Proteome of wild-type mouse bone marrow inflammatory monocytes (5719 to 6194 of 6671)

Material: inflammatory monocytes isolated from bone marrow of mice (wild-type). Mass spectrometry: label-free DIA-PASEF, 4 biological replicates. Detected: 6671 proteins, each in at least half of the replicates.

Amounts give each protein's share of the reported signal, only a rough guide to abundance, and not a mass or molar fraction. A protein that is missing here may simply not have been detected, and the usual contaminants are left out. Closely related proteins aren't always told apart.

Zinc finger protein 362 (Zfp362): 15 ppm; Ral GTPase activating protein, alpha subunit 1 (Ralgapa1): 15 ppm; Endoplasmic reticulum-Golgi intermediate compartment protein 2 (Ergic2): 15 ppm; Akirin-2 (Akirin2): 15 ppm; Small ribosomal subunit protein uS17m (Mrps17): 15 ppm; Extracellular matrix protein 1 (Ecm1): 15 ppm; Triokinase/FMN cyclase (Tkfc): 15 ppm; Hemopexin (Hpx): 15 ppm; Mannose-P-dolichol utilization defect 1 protein (Mpdu1): 15 ppm; Proline-rich protein 14 (Prr14): 15 ppm; Tubulin--tyrosine ligase (Ttl): 15 ppm; SPRY domain containing 3 (Spryd3): 15 ppm; Vesicle-associated membrane protein 7 (Vamp7): 15 ppm; Thioredoxin domain-containing protein 17 (Txndc17): 15 ppm; E3 ubiquitin ligase Rnf121 (Rnf121): 15 ppm; Novel KRAB box and zinc finger, C2H2 type domain containing protein (Gm4631): 15 ppm; Ankyrin repeat domain-containing protein 40 (Ankrd40): 15 ppm; ADP-ribosyl cyclase/cyclic ADP-ribose hydrolase 2 (Bst1): 15 ppm; Interferon-induced helicase C domain-containing protein 1 (Ifih1): 15 ppm; Ankycorbin (Rai14): 15 ppm; Proline-rich AKT1 substrate 1 (Akt1s1): 15 ppm.
Platelet endothelial aggregation receptor 1 (Pear1): 15 ppm; Large ribosomal subunit protein bL17m (Mrpl17): 15 ppm; DCN1-like protein 5 (Dcun1d5): 15 ppm; Murinoglobulin-1 (Mug1): 15 ppm; Lanosterol 14-alpha demethylase (Cyp51a1): 15 ppm; Vacuolar protein sorting-associated protein 4A (Vps4a): 15 ppm; AP-4 complex subunit beta-1 (Ap4b1): 15 ppm; RNA-binding protein 38 (Rbm38): 15 ppm; Oxysterol-binding protein-related protein 1 (Osbpl1a): 15 ppm; Polyunsaturated fatty acid lipoxygenase ALOX15 (Alox15): 15 ppm; Guanine nucleotide exchange factor subunit RIC1 (Ric1): 15 ppm; Transmembrane channel-like protein 8 (Tmc8): 15 ppm; CCR4-NOT transcription complex subunit 11 (Cnot11): 15 ppm; FAD-dependent oxidoreductase domain-containing protein 2 (Foxred2): 15 ppm; GTPase IMAP family member 4 (Gimap4): 15 ppm; tRNA-splicing endonuclease subunit Sen54 (Tsen54): 15 ppm; tRNA wybutosine-synthesizing protein 3 homolog (Tyw3): 15 ppm; Thioredoxin domain-containing protein 15 (Txndc15): 15 ppm; Tissue alpha-L-fucosidase (Fuca1): 15 ppm; Alpha-synuclein (Snca): 15 ppm; Apoptosis regulator Bcl-2 (Bcl2): 15 ppm.
MICAL-like protein 2 (Micall2): 15 ppm; TELO2-interacting protein 2 (Tti2): 15 ppm; Histone acetyltransferase (Kat6a): 15 ppm; Vesicle transport protein SFT2B (Sft2d2): 15 ppm, seen in 3 of 4; C->U-editing enzyme APOBEC-1 (Apobec1): 15 ppm; Centrosomal protein 192 (Cep192): 15 ppm; Intersectin-1 (Itsn1): 15 ppm; Delta-aminolevulinic acid dehydratase (Alad): 15 ppm; Uncharacterized protein C1orf21 homolog (Q8K207): 15 ppm; Mitochondrial carrier homolog 1 (Mtch1): 15 ppm; DnaJ homolog subfamily C member 21 (Dnajc21): 15 ppm; Cell cycle checkpoint protein RAD1 (Rad1): 15 ppm; Zinc finger protein Pegasus (Ikzf5): 15 ppm; Flavin-containing monooxygenase 5 (Fmo5): 15 ppm; E3 ubiquitin-protein ligase HERC2 (Herc2): 15 ppm; Zfp617 protein (Zfp617): 15 ppm; Transmembrane protein 40 (Tmem40): 15 ppm; DNA excision repair protein ERCC-8 (Ercc8): 15 ppm; Plexin-D1 (Plxnd1): 15 ppm; Kinesin-like protein KIF21B (Kif21b): 15 ppm; Mdm2-binding protein (Mtbp): 15 ppm.
2-oxoglutarate and iron-dependent oxygenase domain-containing protein 2 (Ogfod2): 15 ppm; Transmembrane and coiled-coil domains protein 1 (Tmcc1): 15 ppm; Structure-specific endonuclease subunit SLX4 (Slx4): 15 ppm; Cytosolic iron-sulfur assembly component 2B (Ciao2b): 15 ppm; Inter-alpha-trypsin inhibitor heavy chain H2 (Itih2): 15 ppm; Transient receptor potential cation channel subfamily M member 7 (Trpm7): 14 ppm; Mitochondrial import inner membrane translocase subunit Tim8 B (Timm8b): 14 ppm; Transcription intermediary factor 1-alpha (Trim24): 14 ppm; Titin (Ttn): 14 ppm; Zinc finger CCHC domain-containing protein 9 (Zcchc9): 14 ppm; Toll-like receptor 2 (Tlr2): 14 ppm; AP-5 complex subunit beta-1 (Ap5b1): 14 ppm; Mediator of RNA polymerase II transcription subunit 29 (Med29): 14 ppm; BLOC-1-related complex subunit 5 (Borcs5): 14 ppm; Myosin light chain kinase, smooth muscle (Mylk): 14 ppm; Zinc finger protein 90 (Zfp90): 14 ppm; Palmitoyltransferase ZDHHC6 (Zdhhc6): 14 ppm; 5-azacytidine-induced protein 2 (Azi2): 14 ppm; Secernin-2 (Scrn2): 14 ppm; BCL-6 corepressor-like protein 1 (Bcorl1): 14 ppm, seen in 3 of 4; Baculoviral IAP repeat-containing protein 2 (Birc2): 14 ppm.
NAD(P) transhydrogenase, mitochondrial (Nnt): 14 ppm, seen in 2 of 4; Polycomb complex protein BMI-1 (Bmi1): 14 ppm; PHD finger protein 20-like protein 1 (Phf20l1): 14 ppm; Crystallin beta-gamma domain containing 1 (Crybg1): 14 ppm; Rab9 effector protein with kelch motifs (Rabepk): 14 ppm; Large ribosomal subunit protein mL53 (Mrpl53): 14 ppm; Small ribosomal subunit protein mS26 (Mrps26): 14 ppm; Microphthalmia-associated transcription factor (Mitf): 14 ppm; Protein MMS22-like (Mms22l): 14 ppm; Lysine-rich coiled-coil protein 1 (Krcc1): 14 ppm; Coiled-coil-helix-coiled-coil-helix domain-containing protein 5 (Chchd5): 14 ppm; Plasma membrane calcium-transporting ATPase 4 (Atp2b4): 14 ppm; Telomerase Cajal body protein 1 (Wrap53): 14 ppm; SPT20 SAGA complex component (Supt20): 14 ppm; Proton-activated chloride channel (Pacc1): 14 ppm; CAP-Gly domain-containing linker protein 2 (Clip2): 14 ppm; Probable E3 ubiquitin-protein ligase DTX2 (Dtx2): 14 ppm; WD repeat-containing protein 90 (Wdr90): 14 ppm; Ubiquitin-protein ligase E3B (Ube3b): 14 ppm; Lipoyl synthase, mitochondrial (Lias): 14 ppm; Zinc-regulated GTPase metalloprotein activator 1 (Zng1): 14 ppm.
Homologous recombination OB-fold protein (Hrob): 14 ppm; Protein FAM76A (Fam76a): 14 ppm; Centrosomal protein of 97 kDa (Cep97): 14 ppm; U6 snRNA-associated Sm-like protein LSm3 (Lsm3): 14 ppm; Myb-related protein B (Mybl2): 14 ppm; Angiogenic factor with G patch and FHA domains 1 (Aggf1): 14 ppm; G protein-coupled receptor kinase 3 (Grk3): 14 ppm; Band 3 anion transport protein (Slc4a1): 14 ppm; GTP-binding protein 10 (Gtpbp10): 14 ppm; Zinc finger protein with KRAB and SCAN domains 1 (Zkscan1): 14 ppm; RIKEN cDNA 9130023H24 gene (9130023H24Rik): 14 ppm; Kelch repeat and BTB (POZ) domain containing 7 (Kbtbd7): 14 ppm; Protein moonraker (Kiaa0753): 14 ppm; Sorting nexin-15 (Snx15): 14 ppm; Peroxiredoxin-like 2C (Prxl2c): 14 ppm; ADP-ribosylation factor-like protein 2 (Arl2): 14 ppm; Arginine-hydroxylase NDUFAF5, mitochondrial (Ndufaf5): 14 ppm; Kinesin-like protein KIF1C (Kif1c): 14 ppm; E3 ubiquitin-protein ligase TRIM41 (Trim41): 14 ppm; Zinc finger protein RFP (Trim27): 14 ppm; Inositol 1,4,5-triphosphate receptor associated 1 (Irag1): 14 ppm.
Glutathione S-transferase Mu 4 (Gstm4): 14 ppm; ORM1-like protein 1 (Ormdl1): 14 ppm; N-acetyllactosaminide alpha-1,3-galactosyltransferase (Ggta1): 14 ppm; E3 ubiquitin-protein ligase TRIM32 (Trim32): 14 ppm; C2 domain-containing protein 2 (C2cd2): 14 ppm; Soluble calcium-activated nucleotidase 1 (Cant1): 14 ppm; SH3 domain-binding protein 5-like (Sh3bp5l): 14 ppm, seen in 3 of 4; Plastin-1 (Pls1): 14 ppm; Megakaryocyte-associated tyrosine-protein kinase (Matk): 14 ppm; Structure-specific endonuclease subunit MUS81 (Mus81): 14 ppm; Interleukin-1 receptor-associated kinase 1 (Irak1): 14 ppm; Dynein axonemal assembly factor 5 (Dnaaf5): 14 ppm; Probable gluconokinase (Idnk): 14 ppm; HECT and RLD domain containing E3 ubiquitin protein ligase family member 1 (Herc1): 14 ppm; Cytosolic iron-sulfur assembly component 2A (Ciao2a): 14 ppm; Ras-related protein Rab-22A (Rab22a): 14 ppm; Zinc finger protein 106 (Zfp106): 14 ppm; PIH1 domain-containing protein 1 (Pih1d1): 14 ppm; Histone deacetylase complex subunit SAP18 (Sap18): 14 ppm; DNA polymerase epsilon subunit 3 (Pole3): 14 ppm; Protein kinase C iota type (Prkci): 14 ppm.
Gamma-tubulin complex component 5 (Tubgcp5): 14 ppm; AN1-type zinc finger protein 5 (Zfand5): 14 ppm; 40S small subunit processome assembly factor 1 (Fsaf1): 14 ppm; Zfp111 protein (Zfp111): 14 ppm; Myosin regulatory light chain 11 (Myl11): 14 ppm; Thiosulfate sulfurtransferase (Tst): 14 ppm; Prostaglandin E synthase 2 (Ptges2): 14 ppm; Low density lipoprotein receptor adapter protein 1 (Ldlrap1): 14 ppm; Dual adapter for phosphotyrosine and 3-phosphotyrosine and 3-phosphoinositide (Dapp1): 14 ppm; Zinc finger CCHC domain-containing protein 17 (Zcchc17): 14 ppm; ADP-ribosylation factor-like protein 1 (Arl1): 14 ppm; Upstream stimulatory factor 1 (Usf1): 14 ppm; Centrosomal protein of 83 kDa (Cep83): 14 ppm; CDKN1A interacting zinc finger protein 1 (Ciz1): 14 ppm; Malonyl-CoA-acyl carrier protein transacylase, mitochondrial (Mcat): 14 ppm; G patch domain-containing protein 3 (Gpatch3): 14 ppm; Protein Dr1 (Dr1): 14 ppm; Protein MAK16 homolog (Mak16): 14 ppm; DNA-3-methyladenine glycosylase (Mpg): 14 ppm; PR domain zinc finger protein 10 (Prdm10): 14 ppm; Coiled-coil domain-containing protein 134 (Ccdc134): 14 ppm.
Required for excision 1-B domain-containing protein (Rex1bd): 14 ppm; R3H domain containing 1 (R3hdm1): 14 ppm; Protein FAM118A (Fam118a): 14 ppm; Ashwin (Q922M7): 14 ppm; RNA-binding protein 12B-B (Rbm12b2): 13 ppm; Poly(A) RNA polymerase, mitochondrial (Mtpap): 13 ppm; Leukocyte surface antigen CD47 (Cd47): 13 ppm; Lysophospholipase-like protein 1 (Lyplal1): 13 ppm; Translocase of inner mitochondrial membrane 23 (Timm23): 13 ppm; Immunoglobulin heavy constant alpha (Igha): 13 ppm, seen in 3 of 4; Zinc finger protein 467 (Znf467): 13 ppm; UHRF1 (ICBP90) binding protein 1 (Uhrf1bp1): 13 ppm; Macoilin (Maco1): 13 ppm; Gem-associated protein 8 (Gemin8): 13 ppm; Cell death regulator Aven (Aven): 13 ppm; AMMECR1-like protein (Ammecr1l): 13 ppm; Endothelin-converting enzyme 1 (Ece1): 13 ppm; RNA-binding protein with multiple splicing 2 (Rbpms2): 13 ppm; Cyclin-dependent kinase 8 (Cdk8): 13 ppm; Lysophosphatidic acid phosphatase type 6 (Acp6): 13 ppm; Glucocorticoid modulatory element-binding protein 1 (Gmeb1): 13 ppm.
H-2 class II histocompatibility antigen gamma chain (Cd74): 13 ppm; OTU domain-containing protein 5 (Otud5): 13 ppm; Histone deacetylase 4 (Hdac4): 13 ppm; Protection of telomeres protein 1 (Pot1): 13 ppm; Marginal zone B- and B1-cell-specific protein (Mzb1): 13 ppm, seen in 3 of 4; Ecotropic viral integration site 5 protein (Evi5): 13 ppm; ADP-ribose glycohydrolase MACROD1 (Macrod1): 13 ppm; Acetylcholinesterase (Ache): 13 ppm; U4/U6.U5 small nuclear ribonucleoprotein 27 kDa protein (Snrnp27): 13 ppm; E3 ubiquitin-protein ligase Trim36 (Trim36): 13 ppm; Kinetochore protein Nuf2 (Nuf2): 13 ppm; Protein FAM118B (Fam118b): 13 ppm; Axin interactor, dorsalization-associated protein (Aida): 13 ppm; Protein NEDD1 (Nedd1): 13 ppm; Golgi to ER traffic protein 4 homolog (Get4): 13 ppm; Polyamine deacetylase HDAC10 (Hdac10): 13 ppm; Solute carrier family 25 member 45 (Slc25a45): 13 ppm; Serine/threonine-protein kinase Chk2 (Chek2): 13 ppm; Solute carrier family 12 member 4 (Slc12a4): 13 ppm; Oxysterol-binding protein-related protein 3 (Osbpl3): 13 ppm; Monocarboxylate transporter 1 (Slc16a1): 13 ppm.
Myoferlin (Myof): 13 ppm; Mitochondrial potassium channel ATP-binding subunit (Abcb8): 13 ppm; Iron-sulfur cluster assembly factor IBA57, mitochondrial (Iba57): 13 ppm; Transcription factor Sp4 (Sp4): 13 ppm; 1-acylglycerol-3-phosphate O-acyltransferase ABHD5 (Abhd5): 13 ppm; Microtubule nucleation factor SSNA1 (Ssna1): 13 ppm; Retinol dehydrogenase 14 (Rdh14): 13 ppm; Sialic acid-binding Ig-like lectin 10 (Siglec10): 13 ppm; Centrin-3 (Cetn3): 13 ppm; Peroxisomal membrane protein 4 (Pxmp4): 13 ppm; Tuberin (Tsc2): 13 ppm; BRCA1-A complex subunit Abraxas 1 (Abraxas1): 13 ppm; Armadillo-like helical domain-containing protein 3 (Armh3): 13 ppm; Thioredoxin domain-containing protein 11 (Txndc11): 13 ppm; Pantothenate kinase 1 (Pank1): 13 ppm; BAG family molecular chaperone regulator 4 (Bag4): 13 ppm; TELO2-interacting protein 1 homolog (Tti1): 13 ppm; Dehydrogenase/reductase SDR family member 13 (Dhrs13): 13 ppm; Protein O-mannosyl-transferase TMTC3 (Tmtc3): 13 ppm; Transcription factor 12 (Tcf12): 13 ppm; Neural cell adhesion molecule L1 (L1cam): 13 ppm.
Protein unc-93 homolog B1 (Unc93b1): 13 ppm; Esterase OVCA2 (Ovca2): 13 ppm; Ring finger protein 220 (Rnf220): 13 ppm; RIKEN cDNA A630001G21 gene (A630001G21Rik): 13 ppm; MAP kinase-interacting serine/threonine-protein kinase 1 (Mknk1): 13 ppm; E3 ubiquitin-protein ligase CHFR (Chfr): 13 ppm; RAC-gamma serine/threonine-protein kinase (Akt3): 13 ppm; Toll-interacting protein (Tollip): 13 ppm; Aquaporin-1 (Aqp1): 13 ppm; Calpain-5 (Capn5): 13 ppm; Endonuclease G, mitochondrial (Endog): 13 ppm; Zinc fingers and homeoboxes protein 3 (Zhx3): 13 ppm; Huntingtin-interacting protein K (Hypk): 13 ppm; Glutamyl-tRNA(Gln) amidotransferase subunit B, mitochondrial (Gatb): 13 ppm; Up-regulator of cell proliferation (Urgcp): 13 ppm; DNA polymerase kappa (Polk): 13 ppm; Protein lin-54 homolog (Lin54): 13 ppm; Fanconi anemia core complex-associated protein 100 (Faap100): 13 ppm; Actin-related protein 2/3 complex subunit 1A (Arpc1a): 13 ppm; Glycerophosphodiester phosphodiesterase 1 (Gde1): 13 ppm; Neuron navigator 1 (Nav1): 13 ppm.
Hydroxysteroid dehydrogenase-like protein 2 (Hsdl2): 13 ppm; Translocating chain-associated membrane protein 2 (Tram2): 13 ppm; Ankyrin repeat and SOCS box protein 6 (Asb6): 13 ppm; G patch domain-containing protein 4 (Gpatch4): 13 ppm; PTB-containing, cubilin and LRP1-interacting protein (Pid1): 13 ppm; Neurogenic locus notch homolog protein 1 (Notch1): 13 ppm; Insulin receptor (Insr): 13 ppm; Probable RNA polymerase II nuclear localization protein SLC7A6OS (Slc7a6os): 13 ppm; Adenine DNA glycosylase (Mutyh): 13 ppm, seen in 2 of 4; EEF1A lysine methyltransferase 2 (Eef1akmt2): 13 ppm; Phospholipid-transporting ATPase IH (Atp11a): 13 ppm; Long-chain fatty acid transport protein 4 (Slc27a4): 13 ppm; Interferon induced transmembrane protein 6 (Ifitm6): 13 ppm; Interferon-inducible protein AIM2 (Aim2): 13 ppm; NF-kappa-B-activating protein (Nkap): 13 ppm; Sphingomyelin phosphodiesterase (Smpd1): 13 ppm; Clusterin (Clu): 13 ppm; Battenin (Cln3): 13 ppm; Ras-related protein Rab-2B (Rab2b): 13 ppm; WD repeat-containing protein 41 (Wdr41): 13 ppm; FHF complex subunit HOOK interacting protein 2A (Fhip2a): 13 ppm.
COMM domain-containing protein 4 (Commd4): 13 ppm; Signal recognition particle 19 kDa protein (Srp19): 13 ppm; MAP/microtubule affinity-regulating kinase 3 (Mark3): 13 ppm; Plexin-C1 (Plxnc1): 13 ppm; Sentrin-specific protease 6 (Senp6): 13 ppm; Adenosine 5'-monophosphoramidase HINT3 (Hint3): 13 ppm; Scavenger receptor class F member 1 (Scarf1): 13 ppm, seen in 3 of 4; Ribonuclease P protein subunit p40 (Rpp40): 13 ppm; (3R)-3-hydroxyacyl-CoA dehydrogenase (Hsd17b8): 13 ppm; Probable inactive tRNA-specific adenosine deaminase-like protein 3 (Adat3): 13 ppm; 15-hydroxyprostaglandin dehydrogenase [NAD(+)] (Hpgd): 13 ppm; Valine--tRNA ligase, mitochondrial (Vars2): 13 ppm; SPRY domain-containing protein 7 (Spryd7): 13 ppm; rRNA-processing protein FCF1 homolog (Fcf1): 13 ppm; Guanylate-binding protein 5 (Gbp5): 13 ppm; Chromobox protein homolog 1 (Cbx1): 13 ppm; DNA polymerase eta (Polh): 13 ppm; Mitochondrial import inner membrane translocase subunit TIM14 (Dnajc19): 13 ppm; Transcription factor IIIB 90 kDa subunit (Brf1): 13 ppm; RIKEN cDNA 0610012G03 gene (0610012G03Rik): 13 ppm, seen in 3 of 4; Zinc finger protein 160 (Zfp160): 13 ppm.
ATPase family gene 2 protein homolog A (Afg2a): 13 ppm; Tafazzin (Tafazzin): 13 ppm; Lethal(3)malignant brain tumor-like protein 2 (L3mbtl2): 13 ppm; BCL11 transcription factor A (Bcl11a): 12 ppm; N-glycosylase/DNA lyase (Ogg1): 12 ppm; Protein Noxp20 (Fam114a1): 12 ppm; Kinesin-like protein KIF3B (Kif3b): 12 ppm; Protein phosphatase PTC7 homolog (Pptc7): 12 ppm, seen in 3 of 4; Mitochondrial protein C2orf69 homolog (Q9D9H8): 12 ppm; E3 ubiquitin-protein ligase MIB1 (Mib1): 12 ppm; Rho-related GTP-binding protein RhoB (Rhob): 12 ppm; Interleukin-6 receptor subunit alpha (Il6ra): 12 ppm; Serine/threonine-protein kinase RIO2 (Riok2): 12 ppm; Pleckstrin homology domain-containing family A member 1 (Plekha1): 12 ppm; Putative ATP-dependent RNA helicase DHX57 (Dhx57): 12 ppm; Fatty acid-binding protein, adipocyte (Fabp4): 12 ppm; Ankyrin repeat domain-containing protein 49 (Ankrd49): 12 ppm; Zinc finger and BTB domain containing 21 (Zbtb21): 12 ppm; Aryl hydrocarbon receptor nuclear translocator (Arnt): 12 ppm; Eukaryotic translation initiation factor 1A, X-chromosomal (Eif1ax): 12 ppm; Maltase-glucoamylase (Mgam): 12 ppm.
Centrosome and spindle pole associated protein 1 (Cspp1): 12 ppm; Zinc finger protein 280D (Znf280d): 12 ppm; Deubiquitinase MYSM1 (Mysm1): 12 ppm; Zinc finger protein 445 (Znf445): 12 ppm; Protein ITPRID2 (Itprid2): 12 ppm; Katanin p80 WD40 repeat-containing subunit B1 (Katnb1): 12 ppm; Sequestosome-1 (Sqstm1): 12 ppm; Kelch-like protein 22 (Klhl22): 12 ppm; DNA-directed RNA polymerases I and III subunit RPAC1 (Polr1c): 12 ppm; Myeloid-associated differentiation marker (Myadm): 12 ppm; Phospholipid-transporting ATPase (Atp8b4): 12 ppm; Serum response factor-binding protein 1 (Srfbp1): 12 ppm; Histone H2AX (H2ax): 12 ppm; Speckle-type POZ protein (Spop): 12 ppm; AP-1 complex subunit sigma-1A (Ap1s1): 12 ppm; Kinesin light chain 4 (Klc4): 12 ppm; DNA-directed DNA/RNA polymerase mu (Polm): 12 ppm; Probable phospholipid-transporting ATPase IIB (Atp9b): 12 ppm; FAST kinase domain-containing protein 5, mitochondrial (Fastkd5): 12 ppm; Collagen alpha-2(I) chain (Col1a2): 12 ppm; Tetratricopeptide repeat protein 32 (Ttc32): 12 ppm.
Zinc finger protein 180 (Zfp180): 12 ppm; Torsin-2A (Tor2a): 12 ppm; DNA repair-scaffolding protein (Spidr): 12 ppm; Coiled-coil domain-containing protein 102A (Ccdc102a): 12 ppm; AMP deaminase 1 (Ampd1): 12 ppm, seen in 3 of 4; RAF proto-oncogene serine/threonine-protein kinase (Raf1): 12 ppm; Retinol dehydrogenase 13 (Rdh13): 12 ppm; CCAAT/enhancer-binding protein epsilon (Cebpe): 12 ppm; Cyclin-dependent kinase 10 (Cdk10): 12 ppm; Serine/threonine-protein kinase D2 (Prkd2): 12 ppm; Transcription factor E2-alpha (Tcf3): 12 ppm; Charged multivesicular body protein 7 (Chmp7): 12 ppm; Protein Jade-1 (Jade1): 12 ppm; E3 SUMO-protein ligase ZNF451 (Znf451): 12 ppm; Urokinase-type plasminogen activator (Plau): 12 ppm; Membrane-bound transcription factor site-1 protease (Mbtps1): 12 ppm; Bis(5'-nucleosyl)-tetraphosphatase [asymmetrical] (Nudt2): 12 ppm; Mitochondrial ubiquitin ligase activator of NFKB 1 (Mul1): 12 ppm; Integrator complex subunit 14 (Ints14): 12 ppm; Myoneurin (Mynn): 12 ppm; Ubiquitin carboxyl-terminal hydrolase BAP1 (Bap1): 12 ppm.
Ubiquitin thioesterase OTU1 (Yod1): 12 ppm; Tyrosine-protein kinase JAK2 (Jak2): 12 ppm; Tartrate-resistant acid phosphatase type 5 (Acp5): 12 ppm; Dipeptidyl peptidase 2 (Dpp7): 12 ppm; Zinc finger FYVE domain-containing protein 16 (Zfyve16): 12 ppm; Probable ATP-dependent RNA helicase DDX49 (Ddx49): 12 ppm; Cholesin (Chlsn): 12 ppm; Paired immunoglobulin-like receptor B (Pirb): 12 ppm; Golgin subfamily A member 1 (Golga1): 12 ppm; RILP-like protein 2 (Rilpl2): 12 ppm; GATOR1 complex protein DEPDC5 (Depdc5): 12 ppm; Xylosyltransferase 1 (Xylt1): 12 ppm; Exostosin-like 3 (Extl3): 12 ppm; Disks large-associated protein 4 (Dlgap4): 12 ppm; Trafficking protein particle complex subunit 2-like protein (Trappc2l): 12 ppm; Protein unc-119 homolog B (Unc119b): 12 ppm; Protein FMC1 homolog (Fmc1): 12 ppm; Regulation of nuclear pre-mRNA domain-containing protein 1A (Rprd1a): 12 ppm; Arf-GAP with coiled-coil, ANK repeat and PH domain-containing protein 1 (Acap1): 12 ppm; UPF0538 protein C2orf76 homolog (Q9CRW3): 12 ppm, seen in 3 of 4; Zinc finger protein 407 (Zfp407): 12 ppm.
RNA-binding motif protein, X-linked 2 (Rbmx2): 12 ppm; Tubulin beta-3 chain (Tubb3): 12 ppm; Protein PET117 homolog, mitochondrial (Pet117): 12 ppm; Transmembrane protein 41A (Tmem41a): 12 ppm; Nuclear receptor coactivator 6 (Ncoa6): 12 ppm; Roquin-1 (Rc3h1): 12 ppm; rRNA-processing protein UTP23 homolog (Utp23): 12 ppm; 3',5'-cyclic-AMP phosphodiesterase 4A (Pde4a): 12 ppm; N-acetyllactosaminide beta-1,3-N-acetylglucosaminyltransferase 2 (B3GNT2): 12 ppm; Probable U3 small nucleolar RNA-associated protein 11 (Utp11): 12 ppm; Epoxide hydrolase 1 (Ephx1): 12 ppm; Nuclear transcription factor Y subunit alpha (Nfya): 12 ppm; Tubulin alpha-8 chain (Tuba8): 12 ppm; Aprataxin (Aptx): 12 ppm; Snf2-related CREBBP activator protein (Srcap): 12 ppm; Tubulin beta-2B chain (Tubb2b): 11 ppm; RIKEN cDNA 2700097O09 gene (2700097O09Rik): 11 ppm; Transcription factor E4F1 (E4f1): 11 ppm; cGMP-inhibited 3',5'-cyclic phosphodiesterase 3A (Pde3a): 11 ppm, seen in 3 of 4; Diphosphoinositol polyphosphate phosphohydrolase 2 (Nudt4): 11 ppm; Ras-related protein Rab-43 (Rab43): 11 ppm.
Centriolar coiled-coil protein of 110 kDa (Ccp110): 11 ppm; Putative divalent cation/proton antiporter TMEM165 (Tmem165): 11 ppm; RAB GTPase activating protein 1-like (Rabgap1l): 11 ppm; E3 ubiquitin-protein ligase RFWD3 (Rfwd3): 11 ppm; UPF0561 protein C2orf68 homolog (Q149G0): 11 ppm; E3 ubiquitin-protein ligase TRIM65 (Trim65): 11 ppm; Quinone oxidoreductase (Cryz): 11 ppm; TIMELESS-interacting protein (Tipin): 11 ppm; Vacuolar protein sorting-associated protein 26C (Vps26c): 11 ppm; DNA helicase (Chd3): 11 ppm; Calcium homeostasis modulator protein 2 (Calhm2): 11 ppm; Quinone oxidoreductase-like protein 2 (Cryzl2): 11 ppm; Nonsense-mediated mRNA decay factor SMG7 (Smg7): 11 ppm; Lipoma-preferred partner homolog (Lpp): 11 ppm; DNA repair protein complementing XP-A cells homolog (Xpa): 11 ppm; Rho family-interacting cell polarization regulator 1 (Ripor1): 11 ppm; Zinc finger protein 431 (Znf431): 11 ppm; Baculoviral IAP repeat-containing protein 1e (Naip5): 11 ppm; SKA complex subunit 3 (Ska3): 11 ppm; Serine/threonine-protein kinase SIK2 (Sik2): 11 ppm; Zinc finger protein 808 (Zfp808): 11 ppm.
tRNA (cytosine(38)-C(5))-methyltransferase (Trdmt1): 11 ppm; Selenide, water dikinase 2 (Sephs2): 11 ppm; Complement C4-B (C4b): 11 ppm, seen in 3 of 4; RNA/RNP complex-1-interacting phosphatase (Dusp11): 11 ppm; Fanconi anemia group A protein homolog (Fanca): 11 ppm; Carboxypeptidase Q (Cpq): 11 ppm; N-acetyltransferase ESCO1 (Esco1): 11 ppm; Tyrosyl-DNA phosphodiesterase 2 (Tdp2): 11 ppm; Shootin-1 (Shtn1): 11 ppm; TP53-regulated inhibitor of apoptosis 1 (Triap1): 11 ppm; N-lysine methyltransferase SMYD2 (Smyd2): 11 ppm; Collagen alpha-1(I) chain (Col1a1): 11 ppm, seen in 3 of 4; Activating signal cointegrator 1 complex subunit 2 (Ascc2): 11 ppm; UPF3 regulator of nonsense transcripts homolog A (Yeast) (Upf3a): 11 ppm; Tripartite motif-containing protein 26 (Trim26): 11 ppm; E3 ubiquitin-protein ligase TRIM34B (Trim34b/Trim34a): 11 ppm; AarF domain-containing protein kinase 1 (Adck1): 11 ppm; E74-like factor 2 (Elf2): 11 ppm; F-BAR and double SH3 domains protein 2 (Fchsd2): 11 ppm; Capping protein inhibiting regulator of actin like (Cracdl): 11 ppm; Phosphoinositide phospholipase C (Plcb4): 11 ppm.
N-acetylglucosamine-1-phosphotransferase subunits alpha/beta (Gnptab): 11 ppm; Dual specificity mitogen-activated protein kinase kinase 6 (Map2k6): 11 ppm; Transmembrane protein 14C (Tmem14c): 11 ppm; Zinc finger and BTB domain-containing protein 45 (Zbtb45): 11 ppm; GDP-D-glucose phosphorylase 1 (Gdpgp1): 11 ppm; PDZ and LIM domain protein 2 (Pdlim2): 11 ppm; P2R1A-PPP2R2A-interacting phosphatase regulator 1 (Pabir1): 11 ppm; Ribosomal protein S6 kinase delta-1 (Rps6kc1): 11 ppm; Serologically defined colon cancer antigen 8 homolog (Sdccag8): 11 ppm; Tripartite motif-containing protein 14 (Trim14): 11 ppm; L-2-hydroxyglutarate dehydrogenase, mitochondrial (L2hgdh): 11 ppm; All trans-polyprenyl-diphosphate synthase PDSS2 (Pdss2): 11 ppm; Interferon regulatory factor 4 (Irf4): 11 ppm; TBC1 domain family member 24 (Tbc1d24): 11 ppm; E3 ubiquitin-protein ligase SMURF2 (Smurf2): 11 ppm; Ataxin-1-like (Atxn1l): 11 ppm; Cytochrome b5 reductase 4 (Cyb5r4): 11 ppm; Protein aurora borealis (Bora): 11 ppm; Translation factor Guf1, mitochondrial (Guf1): 11 ppm; BRCA1-associated protein (Brap): 11 ppm; Max-interacting protein 1 (Mxi1): 11 ppm.
Zinc finger protein 930 (Zfp930): 11 ppm; Dihydrolipoyllysine-residue acetyltransferase component of pyruvate dehydrogenase complex, mitochondrial (Dlat): 11 ppm; Protein zer-1 homolog (Zer1): 11 ppm; Interleukin-17 receptor A (Il17ra): 11 ppm; Queuine tRNA-ribosyltransferase catalytic subunit 1 (Qtrt1): 11 ppm; OTU domain-containing protein 7B (Otud7b): 11 ppm; DNA excision repair protein ERCC-6 (Ercc6): 11 ppm; Zinc finger HIT domain-containing protein 1 (Znhit1): 11 ppm; Copper-transporting ATPase 1 (Atp7a): 11 ppm; 2-hydroxyacyl-CoA lyase 2 (Ilvbl): 11 ppm; Insulin-like growth factor 1 receptor (Igf1r): 11 ppm; Ecotropic viral integration site 5 like (Evi5l): 11 ppm, seen in 3 of 4; Nondiscriminating glutamyl-tRNA synthetase EARS2, mitochondrial (Ears2): 11 ppm; Myb/SANT-like DNA-binding domain-containing protein 3 (Msantd3): 11 ppm, seen in 3 of 4.